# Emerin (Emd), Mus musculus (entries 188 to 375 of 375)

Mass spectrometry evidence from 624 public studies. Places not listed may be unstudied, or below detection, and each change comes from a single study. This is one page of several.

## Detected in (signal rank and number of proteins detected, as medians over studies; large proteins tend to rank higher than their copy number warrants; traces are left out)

liver sinusoidal endothelial cells: rank 2200 of 6500 (1 study)
hippocampal neurons: rank 2300 of 7300 (2 studies)
B16 cells: rank 2000 of 5600 (1 study)
neural retina: rank 2100 of 6200 (2 studies, 2100 to 2200)
preCFU-E bone marrow progenitors: rank 1800 of 4400 (1 study)
sciatic nerve: rank 2200 of 6400 (5 studies, 1700 to 2900)
blood progenitor cells: rank 2500 of 8300 (1 study)
embryo head: rank 2400 of 7400 (1 study)
nucleus pulposus: rank 1800 of 4300 (1 study)
heart: rank 1800 of 4000 (26 studies, middle half 1500 to 2000)
colon: rank 1600 of 3400 (11 studies, middle half 1500 to 1700)
skeletal muscle: rank 1700 of 3800 (9 studies, middle half 1700 to 2200)
glomerular endothelial cells: rank 1800 of 4000 (1 study)
hippocampus: rank 2000 of 4800 (32 studies, middle half 1800 to 2300)
T-cell blasts: rank 1800 of 4100 (1 study)
quadriceps muscle: rank 2000 of 4700 (2 studies, 1500 to 2400)
cerebral cortex: rank 2000 of 4800 (14 studies, middle half 1600 to 2400)
brainstem: rank 2000 of 5000 (2 studies, 1900 to 2200)
RAW264.7 cells (Mus musculus with Streptococcus suis): rank 1500 of 2800 (1 study)
forebrain excitatory neurons: rank 2000 of 4700 (1 study)
hippocampal CA pyramidal cell layer: rank 1800 of 3800 (1 study)
blood basophils: rank 1800 of 3700 (1 study)
lung fibroblasts: rank 2400 of 7100 (1 study)
pancreas: rank 2500 of 7400 (2 studies, 2400 to 2700)
tendon: rank 1800 of 3600 (1 study)
skin: rank 1500 of 2700 (3 studies, 1100 to 1800)
brain endothelial cells: rank 2100 of 4900 (4 studies, 1300 to 2900)
lymph node T cells: rank 2400 of 7000 (1 study)
dentate gyrus granule cell layer: rank 1800 of 3700 (1 study)
mixed forebrain culture: rank 1700 of 3300 (1 study)
NSC-34 cells: rank 2400 of 6300 (1 study)
cortico-hippocampal neurons: rank 1800 of 3800 (1 study)
KPK cells: rank 1800 of 3700 (1 study)
colon epithelial cells: rank 2000 of 4700 (5 studies, 700 to 2700)
synovial fluid cells: rank 1700 of 3100 (1 study)
sublingual gland: rank 1900 of 3900 (1 study)
brain: rank 2200 of 5500 (38 studies, middle half 1900 to 2700)
mIMCD-3 cells: rank 2200 of 5100 (2 studies, 1400 to 3000)
3T3-L1 adipocytes: rank 1700 of 3000 (1 study)
fetal liver HSPCs: rank 1900 of 3800 (1 study)
naive CD4+ T cells: rank 1800 of 3500 (4 studies, 890 to 2500)
muscle: rank 1900 of 3500 (1 study)
lens: rank 1800 of 3200 (1 study)
mesangial cells: rank 1900 of 3500 (1 study)
hematopoietic progenitor cells: rank 2600 of 6600 (1 study)
striatum: rank 2400 of 5700 (7 studies, 1300 to 3600)
spinal cord macrophages: rank 2900 of 8400 (1 study)
cortical astrocytes: rank 2600 of 6500 (1 study)
adipose tissue: rank 2600 of 6500 (1 study)
cancer-associated fibroblasts: rank 2400 of 5500 (1 study)
right atrium: rank 2400 of 5500 (2 studies)
bone marrow: rank 2900 of 7600 (2 studies, 2400 to 3300)
kidney medullary cells: rank 2200 of 4200 (1 study)
Purkinje cells: rank 1700 of 2600 (1 study)
heart left ventricle: rank 2000 of 3500 (4 studies, 1300 to 3100)
Ba/F3 cells: rank 2400 of 5300 (2 studies, 1900 to 3000)
left atrium: rank 2400 of 5300 (2 studies, 2300 to 2500)
submandibular gland: rank 2100 of 3900 (1 study)
visceral adipose tissue: rank 3200 of 8700 (1 study)
mini-oocytes: rank 2700 of 6000 (1 study)
cultured hippocampal neurons: rank 2300 of 4400 (1 study)
MH22a cells: rank 2700 of 6300 (1 study)
kidney glomerulus: rank 3300 of 8800 (1 study)
muscle-tendon junction: rank 2100 of 3400 (1 study)
subcutaneous adipose tissue: rank 3300 of 8700 (1 study)
ML-1 cells: rank 3000 of 7000 (1 study)
small intestine epithelium: rank 2300 of 4200 (2 studies, 1700 to 2900)
prefrontal cortex: rank 2900 of 6300 (2 studies, 2600 to 3100)
cortex: rank 2700 of 5400 (2 studies, 2300 to 3100)
prostate: rank 2000 of 3100 (2 studies)
B16-F10 cells: rank 3200 of 7400 (1 study)
cortical GFP-negative cells: rank 2400 of 3900 (2 studies, 1500 to 3200)
liver: rank 2800 of 5600 (49 studies, middle half 2400 to 3200)
midbrain: rank 2700 of 5100 (1 study)
Paneth cells: rank 2600 of 4600 (1 study)
lung neutrophils: rank 2400 of 3800 (1 study)
Paneth cells (Mus musculus with Salmonella enterica): rank 2600 of 4600 (1 study)
primary neurons: rank 3700 of 9200 (1 study)
kidney tubules: rank 3000 of 6100 (2 studies, 2800 to 3200)
kidney: rank 3200 of 6600 (12 studies, middle half 2900 to 3600)
nucleus accumbens: rank 2900 of 5400 (1 study)
brown adipose tissue: rank 2900 of 5300 (6 studies, 1400 to 3300)
retina: rank 2700 of 4500 (9 studies, middle half 1900 to 3000)
testis: rank 3400 of 7200 (5 studies, 920 to 4600)
spinal cord: rank 2400 of 3500 (3 studies, 2200 to 3100)
thalamus: rank 3800 of 8800 (1 study)
corpus callosum: rank 3000 of 5100 (2 studies, 2600 to 3400)
liver endothelial cells: rank 2700 of 4100 (1 study)
cardiomyocytes: rank 3300 of 5800 (2 studies, 3000 to 3700)
N9 microglia: rank 3500 of 6300 (1 study)
late 2-cell embryo: rank 3300 of 5200 (2 studies, 3000 to 3500)
mammary xenograft tumor (Homo sapiens with Mus musculus): rank 4200 of 8100 (1 study)
preosteoclasts: rank 3700 of 5600 (1 study)
late 1-cell embryo: rank 3600 of 5200 (2 studies)
round spermatids: rank 3900 of 6100 (2 studies, 3200 to 4500)

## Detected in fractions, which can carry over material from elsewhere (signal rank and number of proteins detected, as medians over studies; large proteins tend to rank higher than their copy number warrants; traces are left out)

GT1-7 cells, mitochondria: rank 100 of 3400 (1 study)
GT1-7 cells, light organelle pellet: rank 160 of 3500 (1 study)
bone marrow, membranes: rank 500 of 8500 (1 study)
C2C12 cells, nucleus: rank 430 of 5800 (1 study)
B16-F10 cells, protein aggregates: rank 230 of 1400 (1 study)
embryonic stem cells, nucleus: rank 520 of 6700 (1 study)
bone marrow-derived dendritic cells, phagosomes: rank 340 of 2300 (1 study)
C2C12 cells, cytoplasm: rank 680 of 6900 (1 study)
neocortex, polysomes: rank 360 of 2000 (1 study)
embryonic fibroblasts, membranes: rank 510 of 3700 (1 study)
brain microvessels, microvascular fragments: rank 830 of 9100 (1 study)
urinary bladder, integral membranes: rank 410 of 1800 (1 study)
embryonic stem cells, mitotic chromosomes: rank 550 of 3100 (1 study)
small intestinal epithelial cells, membranes: rank 810 of 6400 (1 study)
hepatic stellate cells, membranes: rank 670 of 3900 (1 study)
tail tendon, soluble fraction: rank 560 of 2600 (1 study)
embryonic stem cells, nuclear extract: rank 750 of 3800 (1 study)
J774 macrophages, light membranes: rank 690 of 3100 (1 study)
pluripotent stem cells, chromatin: rank 930 of 5600 (1 study)
stem cells, chromatin: rank 840 of 4300 (1 study)
epiblast stem cells, chromatin: rank 910 of 4000 (1 study)
mesothelial cells, membranes: rank 1100 of 6000 (1 study)
brain, pericentric heterochromatin: rank 780 of 2800 (1 study)
frontal cortex, synaptosomes: rank 830 of 3000 (1 study)
embryonic stem cells, chromatin: rank 960 of 3900 (4 studies, 900 to 1800)
cortical neuron soma, soma: rank 1200 of 5800 (1 study)
heart, membranes: rank 1200 of 4900 (1 study)
early differentiated embryonic stem cells, chromatin: rank 1200 of 4200 (1 study)
retina, membranes: rank 1200 of 4200 (1 study)
cortical neuron neurites, neurites: rank 1300 of 4500 (1 study)
cerebral cortex, synaptosomes: rank 1300 of 4800 (1 study)
lung, nuclear extract: rank 2000 of 7400 (1 study)
cerebral cortex, synaptoneurosomes: rank 2400 of 8600 (1 study)

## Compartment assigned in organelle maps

nucleus: RAW264.7 cells
endoplasmic reticulum and golgi apparatus (UniProt gives nucleus): E14TG2a cells

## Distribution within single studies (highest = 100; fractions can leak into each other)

lung 100, thymus 49, spleen 39
blastocyst 100, late 2-cell embryo 40, 4-cell embryo 39, late 1-cell embryo 37, down to MII oocytes 34
stomach 100, large intestine 89, skeletal muscle 66, lung 65, down to kidney 32
paw skin 100, dorsal root ganglion 51, dorsal spinal cord 47, sciatic nerve 43
fractions of neural stem cells: nucleus 100, whole 88, cytosol 19

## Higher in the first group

EpCAM+ colonic epithelial cells sorted from distal colon of C57BL/6 mice; wild-type C. rodentium-attached cells (6 dpi) vs uninfected: 1.4x (n=3)
EpCAM+ colonic epithelial cells sorted from distal colon of C57BL/6 mice; CRM12 C. rodentium-attached cells (6 dpi) vs uninfected: 1.4x (n=3)
in vitro activated cytotoxic T lymphocytes from mouse, maintained in IL-2; Usp30 knockout vs wild type, IL-2 maintained: 1.6x (n=4)
mouse embryonic fibroblasts and early iPSC colonies during reprogramming with Yamanaka factors; CYLD-deficient vs wild-type, day 3 of reprogramming: 1.6x (n=3)
epididymal visceral white adipose tissue of mice; 4 weeks high-fat diet then 4 weeks chow vs 8 weeks regular chow: 2.2x (n=5)
mouse HL-1 cardiomyocyte cells; hypoxia (10% O2) 48 h vs normoxia: 1.7x (n=3)
intestinal epithelial cells isolated from the colon of mice; wild-type Citrobacter rodentium infection vs uninfected: 1.3x (n=2)
cultured mouse keratinocytes co-cultured with dermal fibroblasts; Foxn1 overexpression vs GFP control, both in normoxia: 1.7x
cultured mouse keratinocytes co-cultured with dermal fibroblasts; Foxn1 overexpression vs GFP control, both in hypoxia: 1.9x
livers of adult female mice after 24 h fasting; hepatocyte Tsc1 knockout with RagA GTP vs wild type: 1.4x (n=4)
cytoplasmic fraction of livers from 3-month-old C57BL/6 mice; hepatocyte-specific Atg7 knockout vs control: 1.6x
mouse lung tumor-derived cells expressing Eml4-Alk variant 1; lorlatinib vs DMSO: 1.9x (n=4)
cultured primary mouse mast cells; IL-4 vs untreated: 1.8x (n=4)
cultured primary mouse mast cells; IgE and IL-4 vs untreated: 1.8x (n=4)
sorted male germ cells from mouse testis; round spermatids vs late diplotene spermatocytes: 12x (n=3)
synaptic membrane fraction from striatum of mice; glutamatergic neuron-specific Fbxo7 knockout vs wild type: 1.6x (n=3)

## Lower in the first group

splenic CD23+ B cells from mice, purified and stimulated in vitro; TLR9 ligand added vs none, in wild-type B cells stimulated with anti-IgM and anti-CD40: 1.9x (n=4)
splenic CD23+ B cells from mice, purified and stimulated in vitro; TLR9 ligand added vs none, in Rock1 knockout B cells stimulated with anti-IgM and anti-CD40: 1.8x (n=4)
B cells purified from lymph nodes of adult C57BL/6 mice; anti-IgM + anti-CD40 + IL-4 (40 h) vs naive: 1.6x (n=3)
mouse embryonic fibroblasts and early iPSC colonies during reprogramming with Yamanaka factors; day 3 vs day 0 of reprogramming, wild-type: 2.6x (n=3)
mouse embryonic fibroblasts and early iPSC colonies during reprogramming with Yamanaka factors; day 3 vs day 0 of reprogramming, CYLD-deficient: 2.1x (n=3)
female 1.8 XX mouse embryonic stem cells; XO vs XX wild type: 2x (n=6)
immortalized mouse macrophages with CRISPR MARCKS knockout; LPS (24 h) vs untreated, in MARCKS knockout cells: 1.9x (n=3)
mini-gut organoids grown from mouse Lgr5+ intestinal stem cells in Matrigel; differentiated enterocyte-like state (Wnt inhibition with IWP-2) vs crypt-like state (Wnt stimulation with CHIR99021): 2.3x (n=3)
mini-gut organoids grown in Matrigel from mouse Lgr5+ intestinal stem cells; differentiated (Wnt inhibition, IWP-2) vs crypt-like (Wnt stimulation, CHIR99021): 2.4x (n=3)
kidney of C57BL/6J mice; 4 weeks vs 1 week of age: 1.9x (n=10)
whole lenses of postnatal day 1 C57BL/6J mice; K6W-Ub transgenic vs wild type, at postnatal day 1: 1.3x (n=3)
whole lenses of postnatal day 1 C57BL/6J mice vs whole lenses of embryonic day 15.5 C57BL/6J mice; postnatal day 1 vs embryonic day 15.5, wild type: 1.5x (n=3)
Lin-negative leukemia stem cells sorted from spleens of leukemic mice; Slc6a6 (TauT) knockout vs wild type: 2.6x (n=5)
oocytes isolated from mouse ovaries; postnatal day 10 vs day 5: 1.7x (n=6)
oocytes isolated from mouse ovaries; postnatal day 15 vs day 10: 4x (n=6)
primary hepatocytes isolated from liver of adult male C57BL/6NTac mice and 2D-cultured vs liver of adult male C57BL/6NTac mice; 24 h 2D culture of primary hepatocytes vs whole liver: 1.6x (n=8)
sorted male germ cells from mouse testis; early diplotene vs late pachytene spermatocytes: 2.8x (n=3)

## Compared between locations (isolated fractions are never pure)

Mus musculus; isolated brain endothelial cells vs full brain tissue: 1.6x higher (n=4)
Mus musculus; GFP-positive interneurons vs GFP-negative cells, both from sham mice: 1.6x higher (n=6)
Mus musculus; GFP-positive interneurons vs GFP-negative cells, both sham: 3x higher (n=6)
laser-capture microdissected regions of mouse small intestine; crypt region (Paneth cell-enriched) vs smooth muscle: 2.3x lower (n=3)
Mus musculus; kidney vs brain: 1.6x lower (n=2)
Mus musculus; liver vs brain: 1.4x lower (n=2)
Mus musculus; liver vs brain: 1.7x lower (n=2)
Mus musculus; lung vs kidney: quantified only in lung (n=3)
Mus musculus nuclear extract; lung vs liver, ZT7: 2.8x higher (n=3)
mouse neural stem cells; nucleus vs cytosol: 5.1x higher (n=4)
Mus musculus; podocytes vs endothelial cells: 1.8x lower (n=5)
Mus musculus T-cell blasts; exosomes vs parental cell lysate: 4.1x lower (n=3)

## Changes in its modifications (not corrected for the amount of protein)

S117 phosphorylation (O08579): ULK1/ULK2 double knockout mouse embryonic fibroblasts; human ULK1 re-expression vs vector control, both starved in HBSS: 16x higher (n=5)
S142 phosphorylation (O08579): ULK1/ULK2 double knockout mouse embryonic fibroblasts; human ULK1 re-expression vs vector control, both starved in HBSS: 8.7x higher (n=5)
S142 phosphorylation (O08579): hippocampus of adult male C57BL/6N mice; pilocarpine-induced status epilepticus vs mock treatment, both 4 h after, diazepam given to both: 1.4x lower (n=4)
S88 phosphorylation (O08579): ULK1/ULK2 double knockout mouse embryonic fibroblasts; HBSS starvation (1 h) vs fed DMEM, in ULK1-re-expressing cells: 1.5x lower (n=5)
S88 phosphorylation (O08579): ULK1/ULK2 double knockout mouse embryonic fibroblasts; human ULK1 re-expression vs vector control, both starved in HBSS: 6.2x higher (n=5)
Y100 phosphotyrosine (O08579): mouse NMuMG mammary epithelial cells stably expressing the indicated construct; Fgfr2 lacking exon 18 vs full-length Fgfr2: 1.9x higher (n=3)
Y155 phosphotyrosine (O08579): mouse NMuMG mammary epithelial cells stably expressing the indicated construct; Fgfr2 lacking exon 18 vs full-length Fgfr2: 1.6x higher (n=3)